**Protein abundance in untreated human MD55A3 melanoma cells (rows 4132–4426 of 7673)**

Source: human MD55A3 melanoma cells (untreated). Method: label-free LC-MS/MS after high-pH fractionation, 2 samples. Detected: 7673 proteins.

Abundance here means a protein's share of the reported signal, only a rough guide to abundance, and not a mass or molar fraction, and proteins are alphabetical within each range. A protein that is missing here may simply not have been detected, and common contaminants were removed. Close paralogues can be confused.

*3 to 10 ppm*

| Symbol | Accession | Protein |
| --- | --- | --- |
| AASS | Q9UDR5 | Alpha-aminoadipic semialdehyde synthase, mitochondrial |
| ABHD11 | Q8NFV4 | sn-1-specific diacylglycerol lipase ABHD11 |
| ABHD12 | Q8N2K0 | Lysophosphatidylserine lipase ABHD12 |
| ACOT8 | O14734 | Acyl-coenzyme A thioesterase 8 |
| ACOX1 | Q15067 | Peroxisomal acyl-coenzyme A oxidase 1 |
| ACP2 | P11117 | Lysosomal acid phosphatase |
| ACSL1 | P33121 | Long-chain-fatty-acid--CoA ligase 1 |
| ACTR5 | Q9H9F9 | Actin-related protein 5 |
| ADAM9 | Q13443 | Disintegrin and metalloproteinase domain-containing protein 9 |
| ADAT1 | Q9BUB4 | tRNA-specific adenosine deaminase 1 |
| ADD3 | Q9UEY8 | Gamma-adducin |
| ALDH3A2 | P51648 | Aldehyde dehydrogenase family 3 member A2 |
| ANKRD54 | Q6NXT1 | Ankyrin repeat domain-containing protein 54 |
| AP1S2 | P56377 | AP-1 complex subunit sigma-2 |
| AP2S1 | P53680 | AP-2 complex subunit sigma |
| APOO | Q9BUR5 | MICOS complex subunit MIC26 |
| APPL1 | Q9UKG1 | DCC-interacting protein 13-alpha |
| APPL2 | Q8NEU8 | DCC-interacting protein 13-beta |
| ARHGAP12 | Q8IWW6 | Rho GTPase-activating protein 12 |
| ARHGEF6 | Q15052 | Rho guanine nucleotide exchange factor 6 |
| ARL2BP | Q9Y2Y0 | ADP-ribosylation factor-like protein 2-binding protein |
| ARMCX3 | Q9UH62 | Armadillo repeat-containing X-linked protein 3 |
| ARRB2 | P32121 | Beta-arrestin-2 |
| ASB9 | Q96DX5 | Ankyrin repeat and SOCS box protein 9 |
| ATAD5 | Q96QE3 | ATPase family AAA domain-containing protein 5 |
| ATF1 | P18846 | Cyclic AMP-dependent transcription factor ATF-1 |
| ATP6V0D1 | P61421 | V-type proton ATPase subunit d 1 |
| ATXN1L | P0C7T5 | Ataxin-1-like |
| AURKA | O14965 | Aurora kinase A |
| AVL9 | Q8NBF6 | Late secretory pathway protein AVL9 homolog |
| BCKDHB | P21953 | 2-oxoisovalerate dehydrogenase subunit beta, mitochondrial |
| BCR | P11274 | Breakpoint cluster region protein |
| BICD1 | Q96G01 | Protein bicaudal D homolog 1 |
| BOD1 | Q96IK1 | Biorientation of chromosomes in cell division protein 1 |
| BPNT2 | Q9NX62 | Golgi-resident adenosine 3',5'-bisphosphate 3'-phosphatase |
| BRMS1 | Q9HCU9 | Breast cancer metastasis-suppressor 1 |
| C18orf21 | Q32NC0 | UPF0711 protein C18orf21 |
| C19orf47 | Q8N9M1 | Uncharacterized protein C19orf47 |
| CA5B | Q9Y2D0 | Carbonic anhydrase 5B, mitochondrial |
| CARMIL1 | Q5VZK9 | F-actin-uncapping protein LRRC16A |
| CASP1 | P29466 | Caspase-1 |
| CCDC102A | Q96A19 | Coiled-coil domain-containing protein 102A |
| CCDC25 | Q86WR0 | Coiled-coil domain-containing protein 25 |
| CCDC32 | Q9BV29 | Coiled-coil domain-containing protein 32 |
| CCDC77 | Q9BR77 | Coiled-coil domain-containing protein 77 |
| CDCA7L | Q96GN5 | Cell division cycle-associated 7-like protein |
| CDR2 | Q01850 | Cerebellar degeneration-related protein 2 |
| CENPS | Q8N2Z9 | Centromere protein S |
| CEP170B | Q9Y4F5 | Centrosomal protein of 170 kDa protein B |
| CHPT1 | Q8WUD6 | Cholinephosphotransferase 1 |
| CLASRP | Q8N2M8 | CLK4-associating serine/arginine rich protein |
| CNTRL | Q7Z7A1 | Centriolin |
| COL18A1 | P39060 | Collagen alpha-1(XVIII) chain |
| COL5A2 | P05997 | Collagen alpha-2(V) chain |
| COPRS | Q9NQ92 | Coordinator of PRMT5 and differentiation stimulator |
| COQ9 | O75208 | Ubiquinone biosynthesis protein COQ9, mitochondrial |
| CUL7 | Q14999 | Cullin-7 |
| CWF19L2 | Q2TBE0 | CWF19-like protein 2 |
| DAG1 | Q14118 | Dystroglycan 1 |
| DCP1A | Q9NPI6 | mRNA-decapping enzyme 1A |
| DHRS3 | O75911 | Short-chain dehydrogenase/reductase 3 |
| DHX57 | Q6P158 | Putative ATP-dependent RNA helicase DHX57 |
| DIAPH2 | O60879 | Protein diaphanous homolog 2 |
| DIP2B | Q9P265 | Disco-interacting protein 2 homolog B |
| DIPK2A | Q8NDZ4 | Divergent protein kinase domain 2A |
| DLG5 | Q8TDM6 | Disks large homolog 5 |
| DMXL1 | Q9Y485 | DmX-like protein 1 |
| DNAJC21 | Q5F1R6 | DnaJ homolog subfamily C member 21 |
| DNMT3A | Q9Y6K1 | DNA (cytosine-5)-methyltransferase 3A |
| DPP9 | Q86TI2 | Dipeptidyl peptidase 9 |
| DTNBP1 | Q96EV8 | Dysbindin |
| DUSP23 | Q9BVJ7 | Dual specificity protein phosphatase 23 |
| EID2 | Q8N6I1 | EP300-interacting inhibitor of differentiation 2 |
| ELOVL1 | Q9BW60 | Very long chain fatty acid elongase 1 |
| ELP2 | Q6IA86 | Elongator complex protein 2 |
| EMSY | Q7Z589 | BRCA2-interacting transcriptional repressor EMSY |
| ENDOG | Q14249 | Endonuclease G, mitochondrial |
| ENG | P17813 | Endoglin |
| EXOC5 | O00471 | Exocyst complex component 5 |
| EXOG | Q9Y2C4 | Nuclease EXOG, mitochondrial |
| FAM111A | Q96PZ2 | Serine protease FAM111A |
| FAM234A | Q9H0X4 | Protein FAM234A |
| FAM83H | Q6ZRV2 | Protein FAM83H |
| FAM89A | Q96GI7 | Protein FAM89A |
| FARP1 | Q9Y4F1 | FERM, ARHGEF and pleckstrin domain-containing protein 1 |
| FBXL19 | Q6PCT2 | F-box/LRR-repeat protein 19 |
| FBXO28 | Q9NVF7 | F-box only protein 28 |
| FDFT1 | P37268 | Squalene synthase |
| FOXD2 | O60548 | Forkhead box protein D2 |
| FRMD5 | Q7Z6J6 | FERM domain-containing protein 5 |
| GABARAPL2 | P60520 | Gamma-aminobutyric acid receptor-associated protein-like 2 |
| GEMIN4 | P57678 | Gem-associated protein 4 |
| GEMIN7 | Q9H840 | Gem-associated protein 7 |
| GGA3 | Q9NZ52 | ADP-ribosylation factor-binding protein GGA3 |
| GLMN | Q92990 | Glomulin |
| GNAI3 | P08754 | Guanine nucleotide-binding protein G(i) subunit alpha-3 |
| GON4L | Q3T8J9 | GON-4-like protein |
| GON7 | Q9BXV9 | EKC/KEOPS complex subunit GON7 |
| GORAB | Q5T7V8 | RAB6-interacting golgin |
| GPAT3 | Q53EU6 | Glycerol-3-phosphate acyltransferase 3 |
| GRB10 | Q13322 | Growth factor receptor-bound protein 10 |
| GSK3A | P49840 | Glycogen synthase kinase-3 alpha |
| GTSE1 | Q9NYZ3 | G2 and S phase-expressed protein 1 |
| GUSB | P08236 | Beta-glucuronidase |
| H1-3 | P16402 | Histone H1.3 |
| HAUS5 | O94927 | HAUS augmin-like complex subunit 5 |
| HAUS6 | Q7Z4H7 | HAUS augmin-like complex subunit 6 |
| HDAC9 | Q9UKV0 | Histone deacetylase 9 |
| HDHD2 | Q9H0R4 | Haloacid dehalogenase-like hydrolase domain-containing protein 2 |
| HERC2 | O95714 | E3 ubiquitin-protein ligase HERC2 |
| HEXIM2 | Q96MH2 | Protein HEXIM2 |
| HRAS | P01112 | GTPase HRas |
| HSPA13 | P48723 | Heat shock 70 kDa protein 13 |
| HSPBP1 | Q9NZL4 | Hsp70-binding protein 1 |
| INTS4 | Q96HW7 | Integrator complex subunit 4 |
| INTS5 | Q6P9B9 | Integrator complex subunit 5 |
| IRAK1 | P51617 | Interleukin-1 receptor-associated kinase 1 |
| IRAK4 | Q9NWZ3 | Interleukin-1 receptor-associated kinase 4 |
| IRX4 | P78413 | Iroquois-class homeodomain protein IRX-4 |
| ISCA2 | Q86U28 | Iron-sulfur cluster assembly 2 homolog, mitochondrial |
| ITGA10 | O75578 | Integrin alpha-10 |
| JMJD1C | Q15652 | Probable JmjC domain-containing histone demethylation protein 2C |
| KLF16 | Q9BXK1 | Krueppel-like factor 16 |
| LDLR | P01130 | Low-density lipoprotein receptor |
| LENG8 | Q96PV6 | Leukocyte receptor cluster member 8 |
| LIN54 | Q6MZP7 | Protein lin-54 homolog |
| LPL | P06858 | Lipoprotein lipase |
| LRRC58 | Q96CX6 | Leucine-rich repeat-containing protein 58 |
| LTBP3 | Q9NS15 | Latent-transforming growth factor beta-binding protein 3 |
| M6PR | P20645 | Cation-dependent mannose-6-phosphate receptor |
| MACIR | Q96GV9 | Macrophage immunometabolism regulator |
| MAML1 | Q92585 | Mastermind-like protein 1 |
| MAP3K1 | Q13233 | Mitogen-activated protein kinase kinase kinase 1 |
| MAP9 | Q49MG5 | Microtubule-associated protein 9 |
| MAPK1IP1L | Q8NDC0 | MAPK-interacting and spindle-stabilizing protein-like |
| MARK3 | P27448 | MAP/microtubule affinity-regulating kinase 3 |
| MASTL | Q96GX5 | Serine/threonine-protein kinase greatwall |
| MBIP | Q9NS73 | MAP3K12-binding inhibitory protein 1 |
| MBLAC2 | Q68D91 | Acyl-coenzyme A thioesterase MBLAC2 |
| MBNL3 | Q9NUK0 | Muscleblind-like protein 3 |
| MCRIP2 | Q9BUT9 | MAPK regulated corepressor interacting protein 2 |
| MEX3A | A1L020 | RNA-binding protein MEX3A |
| MIF4GD | A9UHW6 | MIF4G domain-containing protein |
| MRPL41 | Q8IXM3 | Large ribosomal subunit protein mL41 |
| MRPL48 | Q96GC5 | Large ribosomal subunit protein mL48 |
| MSRA | Q9UJ68 | Mitochondrial peptide methionine sulfoxide reductase |
| MTA3 | Q9BTC8 | Metastasis-associated protein MTA3 |
| MTIF2 | P46199 | Translation initiation factor IF-2, mitochondrial |
| MTIF3 | Q9H2K0 | Translation initiation factor IF-3, mitochondrial |
| MYC | P01106 | Myc proto-oncogene protein |
| N4BP1 | O75113 | NEDD4-binding protein 1 |
| NAGPA | Q9UK23 | N-acetylglucosamine-1-phosphodiester alpha-N-acetylglucosaminidase |
| NAXE | Q8NCW5 | NAD(P)H-hydrate epimerase |
| NBEA | Q8NFP9 | Neurobeachin |
| NCEH1 | Q6PIU2 | Neutral cholesterol ester hydrolase 1 |
| NCK2 | O43639 | Cytoplasmic protein NCK2 |
| NCOA7 | Q8NI08 | Nuclear receptor coactivator 7 |
| NEDD4L | Q96PU5 | E3 ubiquitin-protein ligase NEDD4-like |
| NFATC2IP | Q8NCF5 | NFATC2-interacting protein |
| NKTR | P30414 | NK-tumor recognition protein |
| NME3 | Q13232 | Nucleoside diphosphate kinase 3 |
| NPAT | Q14207 | Protein NPAT |
| NR3C1 | P04150 | Glucocorticoid receptor |
| NUBPL | Q8TB37 | Iron-sulfur cluster transfer protein NUBPL |
| ORC2 | Q13416 | Origin recognition complex subunit 2 |
| OSBPL5 | Q9H0X9 | Oxysterol-binding protein-related protein 5 |
| OSBPL6 | Q9BZF3 | Oxysterol-binding protein-related protein 6 |
| PATL1 | Q86TB9 | Protein PAT1 homolog 1 |
| PCCB | P05166 | Propionyl-CoA carboxylase beta chain, mitochondrial |
| PEX3 | P56589 | Peroxisomal biogenesis factor 3 |
| PHACTR2 | O75167 | Phosphatase and actin regulator 2 |
| PIR | O00625 | Pirin |
| PITPNM1 | O00562 | Membrane-associated phosphatidylinositol transfer protein 1 |
| PLAT | P00750 | Tissue-type plasminogen activator |
| PLAUR | Q03405 | Urokinase plasminogen activator surface receptor |
| PLD3 | Q8IV08 | 5'-3' exonuclease PLD3 |
| PLEKHF2 | Q9H8W4 | Pleckstrin homology domain-containing family F member 2 |
| PMAIP1 | Q13794 | Phorbol-12-myristate-13-acetate-induced protein 1 |
| POLD3 | Q15054 | DNA polymerase delta subunit 3 |
| POLK | Q9UBT6 | DNA polymerase kappa |
| POLR3K | Q9Y2Y1 | DNA-directed RNA polymerase III subunit RPC10 |
| PPIC | P45877 | Peptidyl-prolyl cis-trans isomerase C |
| PPM1A | P35813 | Protein phosphatase 1A |
| PPP3R1 | P63098 | Calcineurin subunit B type 1 |
| PRIM1 | P49642 | DNA primase small subunit |
| PRKACB | P22694 | cAMP-dependent protein kinase catalytic subunit beta |
| PRNP | P04156 | Major prion protein |
| PRR11 | Q96HE9 | Proline-rich protein 11 |
| PSMG2 | Q969U7 | Proteasome assembly chaperone 2 |
| PTRH1 | Q86Y79 | Peptidyl-tRNA hydrolase |
| PXYLP1 | Q8TE99 | 2-phosphoxylose phosphatase 1 |
| QRSL1 | Q9H0R6 | Glutamyl-tRNA(Gln) amidotransferase subunit A, mitochondrial |
| R3HDM1 | Q15032 | R3H domain-containing protein 1 |
| RAB23 | Q9ULC3 | Ras-related protein Rab-23 |
| RAB8A | P61006 | Ras-related protein Rab-8A |
| RAD18 | Q9NS91 | E3 ubiquitin-protein ligase RAD18 |
| RAD51AP1 | Q96B01 | RAD51-associated protein 1 |
| REV3L | O60673 | DNA polymerase zeta catalytic subunit |
| RHOT1 | Q8IXI2 | Mitochondrial Rho GTPase 1 |
| RIOK3 | O14730 | Serine/threonine-protein kinase RIO3 |
| RMND5A | Q9H871 | E3 ubiquitin-protein transferase RMND5A |
| RNASEH1 | O60930 | Ribonuclease H1 |
| RNASEL | Q05823 | 2-5A-dependent ribonuclease |
| RNF34 | Q969K3 | E3 ubiquitin-protein ligase RNF34 |
| RPS6KA5 | O75582 | Ribosomal protein S6 kinase alpha-5 |
| RPTOR | Q8N122 | Regulatory-associated protein of mTOR |
| RSBN1L | Q6PCB5 | Lysine-specific demethylase RSBN1L |
| RUNX1 | Q01196 | Runt-related transcription factor 1 |
| RUSF1 | Q96GQ5 | RUS family member 1 |
| SEC24A | O95486 | Protein transport protein Sec24A |
| SEC63 | Q9UGP8 | Translocation protein SEC63 homolog |
| SETX | Q7Z333 | Probable helicase senataxin |
| SHPK | Q9UHJ6 | Sedoheptulokinase |
| SINHCAF | Q9NP50 | SIN3-HDAC complex-associated factor |
| SIRT1 | Q96EB6 | NAD-dependent protein deacetylase sirtuin-1 |
| SLBP | Q14493 | Histone RNA hairpin-binding protein |
| SLC16A3 | O15427 | Monocarboxylate transporter 4 |
| SLC27A1 | Q6PCB7 | Long-chain fatty acid transport protein 1 |
| SLC44A1 | Q8WWI5 | Choline transporter-like protein 1 |
| SLC9A1 | P19634 | Sodium/hydrogen exchanger 1 |
| SMARCA2 | F6VDE0 | Probable global transcription activator SNF2L2 |
| SMARCAL1 | Q9NZC9 | SWI/SNF-related matrix-associated actin-dependent regulator of chromatin subfamily A-like protein 1 |
| SNUPN | O95149 | Snurportin-1 |
| SNX18 | Q96RF0 | Sorting nexin-18 |
| SORBS1 | Q9BX66 | Sorbin and SH3 domain-containing protein 1 |
| SOWAHC | Q53LP3 | Ankyrin repeat domain-containing protein SOWAHC |
| SSR3 | Q9UNL2 | Translocon-associated protein subunit gamma |
| STAU2 | Q9NUL3 | Double-stranded RNA-binding protein Staufen homolog 2 |
| STEEP1 | Q9H5V9 | STING ER exit protein |
| STK17A | Q9UEE5 | Serine/threonine-protein kinase 17A |
| STK3 | Q13188 | Serine/threonine-protein kinase 3 |
| STON1 | Q9Y6Q2 | Stonin-1 |
| SUMF1 | Q8NBK3 | Formylglycine-generating enzyme |
| SUPV3L1 | Q8IYB8 | ATP-dependent RNA helicase SUPV3L1, mitochondrial |
| TBC1D24 | Q9ULP9 | TBC1 domain family member 24 |
| TBC1D5 | Q92609 | TBC1 domain family member 5 |
| TBP/TBPL2 | P20226 | TATA-box-binding protein |
| TCF25 | Q9BQ70 | Ribosome quality control complex subunit TCF25 |
| TECPR1 | Q7Z6L1 | Tectonin beta-propeller repeat-containing protein 1 |
| TENM3 | Q9P273 | Teneurin-3 |
| TENT2 | Q6PIY7 | Poly(A) RNA polymerase GLD2 |
| TFCP2 | Q12800 | Alpha-globin transcription factor CP2 |
| TFDP1 | Q14186 | Transcription factor Dp-1 |
| THAP11 | Q96EK4 | THAP domain-containing protein 11 |
| THOC3 | Q96J01 | THO complex subunit 3 |
| TIMELESS | Q9UNS1 | Protein timeless homolog |
| TLE3 | Q04726 | Transducin-like enhancer protein 3 |
| TLE5 | Q08117 | TLE family member 5 |
| TMTC2 | Q8N394 | Protein O-mannosyl-transferase TMTC2 |
| TOM1 | O60784 | Target of Myb1 membrane trafficking protein |
| TOMM22 | Q9NS69 | Mitochondrial import receptor subunit TOM22 homolog |
| TOPBP1 | Q92547 | DNA topoisomerase 2-binding protein 1 |
| TOR1A | O14656 | Torsin-1A |
| TRIM38 | O00635 | E3 ubiquitin-protein ligase TRIM38 |
| TRMT1L | Q7Z2T5 | tRNA (guanine(27)-N(2))-dimethyltransferase |
| TRNT1 | Q96Q11 | CCA tRNA nucleotidyltransferase 1, mitochondrial |
| TSEN2 | Q8NCE0 | tRNA-splicing endonuclease subunit Sen2 |
| TST | Q16762 | Thiosulfate sulfurtransferase |
| TTC33 | Q6PID6 | Tetratricopeptide repeat protein 33 |
| TTK | P33981 | Dual specificity protein kinase TTK |
| TUT7 | Q5VYS8 | Terminal uridylyltransferase 7 |
| TWSG1 | Q9GZX9 | Twisted gastrulation protein homolog 1 |
| UBALD2 | Q8IYN6 | UBA-like domain-containing protein 2 |
| UBE2G2 | P60604 | Ubiquitin-conjugating enzyme E2 G2 |
| UBE2L6 | O14933 | Ubiquitin/ISG15-conjugating enzyme E2 L6 |
| UBR2 | Q8IWV8 | E3 ubiquitin-protein ligase UBR2 |
| UBXN6 | Q9BZV1 | UBX domain-containing protein 6 |
| UCKL1 | Q9NWZ5 | Uridine-cytidine kinase-like 1 |
| USF1 | P22415 | Upstream stimulatory factor 1 |
| USP13 | Q92995 | Ubiquitin carboxyl-terminal hydrolase 13 |
| VAMP2 | P63027 | Vesicle-associated membrane protein 2 |
| VAMP4 | O75379 | Vesicle-associated membrane protein 4 |
| VPS36 | Q86VN1 | Vacuolar protein-sorting-associated protein 36 |
| VPS37A | Q8NEZ2 | Vacuolar protein sorting-associated protein 37A |
| WDR12 | Q9GZL7 | Ribosome biogenesis protein WDR12 |
| WDR20 | Q8TBZ3 | WD repeat-containing protein 20 |
| WDR4 | P57081 | tRNA (guanine-N(7)-)-methyltransferase non-catalytic subunit WDR4 |
| WDR75 | Q8IWA0 | WD repeat-containing protein 75 |
| WDR83 | Q9BRX9 | WD repeat domain-containing protein 83 |
| XIRP1 | Q702N8 | Xin actin-binding repeat-containing protein 1 |
| XPO7 | Q9UIA9 | Exportin-7 |
| XRCC4 | Q13426 | DNA repair protein XRCC4 |
| YBEY | P58557 | Endoribonuclease YbeY |
| YEATS2 | Q9ULM3 | YEATS domain-containing protein 2 |
| YJU2 | Q9BW85 | Splicing factor YJU2 |
| ZFAND3 | Q9H8U3 | AN1-type zinc finger protein 3 |
| ZFP36L2 | P47974 | mRNA decay activator protein ZFP36L2 |
| ZFYVE19 | Q96K21 | Abscission/NoCut checkpoint regulator |
| ZNF106 | Q9H2Y7 | Zinc finger protein 106 |
| ZNF148 | Q9UQR1 | Zinc finger protein 148 |
| ZNF22 | P17026 | Zinc finger protein 22 |
| ZNF277 | Q9NRM2 | Zinc finger protein 277 |
| ZNF462 | Q96JM2 | Zinc finger protein 462 |
| ZNF668 | Q96K58 | Zinc finger protein 668 |
| ZZZ3 | Q8IYH5 | ZZ-type zinc finger-containing protein 3 |